== Mid small intestine luminal metabolites in vehicle-treated C57BL/6 mice ==

Luminal contents were collected from the middle section of the small intestine of C57BL/6 mice that drank plain water (vehicle) for 24 hours. They were the control animals in an experiment on amoxicillin given in drinking water. Polar metabolites were profiled by untargeted reversed-phase LC-MS/MS with positive electrospray ionization.

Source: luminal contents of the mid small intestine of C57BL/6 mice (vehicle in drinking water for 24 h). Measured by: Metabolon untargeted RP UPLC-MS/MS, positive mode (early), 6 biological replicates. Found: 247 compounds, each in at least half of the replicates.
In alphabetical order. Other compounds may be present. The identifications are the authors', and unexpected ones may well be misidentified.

name	found in
1-Methyl-4-imidazoleacetic acid	6/6
1-Methyl-5-imidazoleacetic acid	6/6
1-Methyladenine	6/6
1-Methyladenosine	6/6
1-Methylhistamine	4/6
1-Methylhistidine	6/6
1-Methylinosine	4/6
1-Methylnicotinamide	6/6
1-Pyrroline-5-carboxylic acid	6/6
1-Ribosylimidazoleacetic acid (tentative)	6/6
2'-O-Methylcytidine	6/6
2-Aminophenol	6/6
2-Hydroxyglutaric acid	6/6
2-Oxoarginine (tentative)	6/6
3-Amino-2-piperidone	6/6
3-Hydroxyisovalerylcarnitine	5/6
3-Methylcytidine	6/6
3-Methylhistidine	6/6
3-Ureidopropionic acid	6/6
4-Guanidinobutanoic acid	6/6
4-Methyl-5-thiazoleethanol	6/6
5'-Methylthioadenosine	5/6
5-Hydroxyindoleacetic acid	3/6
5-Hydroxylysine	6/6
5-Methyl-2'-deoxycytidine	6/6
5-Methylcytosine	6/6
7-Methylguanine	6/6
Adenine	6/6
Adenosine	6/6
ADMA or SDMA	6/6
Ala-Leu-Ala	6/6
Alanine	6/6
Alanylhistidine	6/6
Alanyllysine	6/6
Alanylproline	6/6
alpha-Glutamylglutamic acid	6/6
AMP	6/6
Anserine	6/6
Arginine	6/6
Argininic acid (tentative)	6/6
Argininosuccinic acid	6/6
Ascorbic acid	6/6
Asp-Asp	6/6
Asparagine	6/6
Aspartic acid	6/6
beta-Alanine	6/6
Betaine	6/6
Betonicine	6/6
Biotin	5/6
Cadaverine	3/6
CAR 2:0	6/6
CAR 3:0	6/6
CAR 3:0;DC	6/6
CAR 4:0	6/6
CAR 4:0;OH	6/6
CAR 5:0	6/6
CAR 5:0;DC	6/6
CAR 6:0	4/6
CAR 6:0;DC	5/6
Carboxyethyl-GABA	6/6
Carboxymethylproline	6/6
Carnitine	6/6
Choline	6/6
cis-Urocanic acid	6/6
Citrulline	6/6
CMP	6/6
Creatine	6/6
Creatinine	6/6
Cyclo(His-Pro)	6/6
Cystathionine	6/6
Cysteine	6/6
Cysteinesulfinic acid	6/6
Cysteinylglycine	6/6
Cysteinylglycine disulfide (tentative)	6/6
Cystine	6/6
Cytidine	6/6
Cytosine	6/6
dAMP	6/6
dCMP	6/6
Deoxyadenosine	6/6
Deoxycarnitine	6/6
Deoxycytidine	6/6
Deoxymugineic acid	6/6
dGMP	6/6
Diacetylchitobiose	5/6
Diaminopimelic acid	6/6
Dihydrobiopterin	6/6
Dimethylglycine	6/6
Dimethylguanidino valeric acid (tentative)	6/6
Dipicolinic acid	5/6
Ectoine	5/6
Ergothioneine	6/6
Formiminoglutamic acid	6/6
Fructosyllysine	6/6
Galactosylhydroxylysine	6/6
gamma-Glutamyl-epsilon-lysine	6/6
gamma-Glutamylalanine	6/6
gamma-Glutamylcitrulline (tentative)	5/6
gamma-Glutamylcysteine	6/6
gamma-Glutamylglutamic acid	6/6
gamma-Glutamylglutamine	6/6
gamma-Glutamylglycine	6/6
gamma-Glutamylhistidine	6/6
gamma-Glutamylisoleucine (tentative)	6/6
gamma-Glutamylleucine	6/6
gamma-Glutamyllysine	6/6
gamma-Glutamylmethionine	6/6
gamma-Glutamylphenylalanine	6/6
gamma-Glutamylserine	6/6
gamma-Glutamylthreonine	6/6
gamma-Glutamyltryptophan	6/6
Glutamic acid	6/6
Glutamic acid 5-methyl ester	6/6
Glutamine	6/6
Glutaminylleucine	6/6
Glycerol 3-phosphate	6/6
Glycerophosphocholine	6/6
Glycerophosphoethanolamine	6/6
Glycerophosphoglycerol	6/6
Glycerophosphoinositol (tentative)	6/6
Glycerophosphoserine (tentative)	6/6
Glycine	6/6
Glycylisoleucine	6/6
Glycylleucine	6/6
Glycylproline	6/6
Glycylvaline	6/6
GMP	6/6
Guanidoacetic acid	6/6
Guanine	6/6
Hercynine (tentative)	6/6
Histidylalanine	6/6
Homocitrulline	6/6
Homostachydrine (tentative)	6/6
Hydroxymethylpyrimidine	6/6
Hydroxytrimethyllysine (tentative)	6/6
Hypotaurine	6/6
Imidazoleacetic acid	6/6
Imidazolelactic acid	6/6
Imidazolepropionic acid	6/6
Inosine	6/6
Isoleucine	6/6
Kynurenine	6/6
Leucine	6/6
Leucylglutamine (tentative)	6/6
Leucylglycine	6/6
Leucylhydroxyproline (tentative)	6/6
Lys-Leu	6/6
Lysine	6/6
Lysylalanine	6/6
Methionine	6/6
Methionine sulfone	6/6
Methionine sulfoxide	6/6
Methylguanidine	6/6
Methylphosphate	6/6
N,N,N-Trimethyl-alanylproline betaine	6/6
N,N-Dimethyl-5-aminovaleric acid	5/6
N,N-Dimethyl-Pro-Pro	6/6
N-Acetyl-1-methylhistidine (tentative)	6/6
N-Acetylagmatine	3/6
N-Acetylarginine	6/6
N-Acetylasparagine	6/6
N-Acetylcadaverine	6/6
N-Acetylcitrulline	6/6
N-Acetylcysteine	6/6
N-Acetylglucosamine or N-Acetylgalactosamine	6/6
N-Acetylglutamic acid	6/6
N-Acetylhistamine	6/6
N-Acetylhistidine	6/6
N-Acetylisoputreanine	6/6
N-Acetylmethionine sulfoxide	6/6
N-Acetylneuraminic acid	6/6
N-Acetylproline	5/6
N-Acetylputrescine	6/6
N-Acetylserine	6/6
N-alpha-Acetylornithine	6/6
N-Carbamoylputrescine	6/6
N-Methyl-GABA	6/6
N-Monomethylarginine	6/6
N1,N10-Dicoumaroylspermidine	6/6
N1-Acetylspermidine	6/6
N1-Methyl-2-pyridone-5-carboxamide	5/6
N1-Methyl-4-pyridone-3-carboxamide	6/6
N2,N2-Dimethylguanosine	6/6
N6,N6,N6-Trimethyllysine	6/6
N6,N6-Dimethyllysine	6/6
N6-Carboxymethyllysine	6/6
N6-Methyladenosine	5/6
N6-Methyllysine	6/6
Nicotianamine	6/6
Nicotinamide	4/6
Nicotinamide N-oxide	5/6
Nicotinamide riboside	5/6
Nicotinic acid	6/6
Nicotinic acid riboside	6/6
o-Tyrosine	6/6
Ornithine	6/6
Oxindolylalanine	6/6
Pantetheine	6/6
Pantothenic acid	6/6
Phe-Ala	6/6
Phe-Gly	6/6
Phenethylamine	6/6
Phenylalanine	6/6
Phosphate	6/6
Phosphocholine	6/6
Phosphoethanolamine	6/6
Picolinic acid	6/6
Piperidine	6/6
Pro-Hyp-Pro	6/6
Proline	6/6
Prolylalanine	6/6
Prolylglycine	6/6
Prolylproline	6/6
Pyridoxal	6/6
Pyridoxamine	6/6
Pyridoxine	3/6
Pyrraline	6/6
Quinolinic acid	6/6
Riboflavin	6/6
S-Methylcysteine	6/6
Sarcosine	5/6
Serine	6/6
Serotonin	3/6
Spermidine	6/6
Stachydrine	6/6
Succinylcarnitine	6/6
Taurine	6/6
Tauromuricholic acid	6/6
Thiamine	6/6
Thioproline	6/6
Threonine	6/6
Threonylphenylalanine	6/6
trans-4-Hydroxyproline	6/6
Trigonelline	6/6
Trimethylamine N-oxide	6/6
Tryptophan	6/6
Tryptophylglycine	6/6
Tyrosine	6/6
UMP	6/6
Uracil	6/6
Urea	4/6
Uric acid	6/6
Urocanic acid	6/6
Valine	6/6
Valylglutamine	6/6
Xanthine	6/6
Xanthurenic acid	6/6

Tauromuricholic acid and many gamma-glutamyl dipeptides were detected. Plant-derived compounds from the chow, such as nicotianamine, deoxymugineic acid and stachydrine, appear alongside host and microbial metabolites.